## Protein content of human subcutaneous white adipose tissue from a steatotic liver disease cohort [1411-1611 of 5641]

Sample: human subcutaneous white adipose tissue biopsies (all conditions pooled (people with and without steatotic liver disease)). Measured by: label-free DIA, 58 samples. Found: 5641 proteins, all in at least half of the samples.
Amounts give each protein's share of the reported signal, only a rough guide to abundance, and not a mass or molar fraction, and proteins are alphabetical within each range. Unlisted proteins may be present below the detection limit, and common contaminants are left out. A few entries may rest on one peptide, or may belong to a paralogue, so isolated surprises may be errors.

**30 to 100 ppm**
ACLY
ACOT9
ACSS2
ADD1
ADD2
ADISSP
ADK
AFG2A
AIP
ALDH1B1
ALDH1L1
AP1B1
AP2S1
APEH
APOM
ARL8A
ARPC1A
ARRB1
ATP1A1
ATP2A2
ATP5MK
BRD8
C8A
CBX6
CCDC50
CD74
CD81
CDC42EP1
CDC42EP4
CKAP4
COL4A3
COMT
COQ9
CPPED1
CROCC
CSDE1
CSNK2A1
DAB2
DARS1
DDAH1
DDX17
DERL1
DHRS4
DHRS7
DHX9
DNAJB1
DNAJB11
DNM2
DNPEP
DPM1
DPP3
DSP
ECI1
EIF1AX
EMILIN2
EPRS1
FABP3
FAHD1
FCGRT
FKBP5
FLNC
GARS1
GGCT
GNA11
GORASP2
GPD1L
GSR
GSTM2
H2BC26
HBQ1
HCLS1
HDLBP
HEXB
HIBCH
HK1
HLA-B
HMBS
HNRNPAB
HNRNPH3
HNRNPUL1
HSPA12B
HSPA4
IAH1
IDH3B
IGHV4-30-2
IGLV3-10
IGLV9-49
INF2
ITGA2
ITIH3
ITSN1
KGD4
KHDRBS1
KIAA1217
LAMA5
LAMTOR3
LIMS2
LNPEP
LPL
LRPPRC
LRRC57
LRRC59
LTA4H
LTBP4
MAPRE3
MMRN2
MNDA
MT-ATP6
MTARC1
NANS
NAPG
NAXE
NDRG1
NDUFA10
NDUFA8
NDUFB4
NDUFB6
NDUFS5
NDUFS7
NIFK
NIPSNAP3A
NME3
NPTN
NUDT21
NUMA1
PARVB
PBXIP1
PEX19
PFDN5
PHLDB1
PITHD1
PLCD1
PLXDC2
PML
PODN
PON2
PPM1A
PPP1R12A
PPP1R1A
PPP3R1
PPT1
PRKACA
PRKAR1A
PRPF19
PRPS1
PSMD3
RAB21
RAB5A
RALA
RBBP7
RHAG
RICTOR
RMDN1
RTRAF
RUVBL2
SCARB2
SCRN1
SDCBP
SEC61B
SELENOP
SEPTIN10
SERBP1
SERPINA4
SGCE
SHMT1
SLC25A20
SLC44A2
SNRPA
SNRPA1
SNRPB/SNRPN
SNRPD2
SNX9
SPON1
SRM
SRP14
SRSF9
STEAP4
STUB1
STX4
SUMF2
SYNCRIP
SYNGR2
SYNJ2BP
TECR
TGM2
TMEM205
TNFSF10
TNPO1
TOMM70
TWF1
TWF2
TXNRD1
UFD1
UGDH
UQCR10
USO1
VAPB
VPS4A
VWA1
XRCC5
YBX1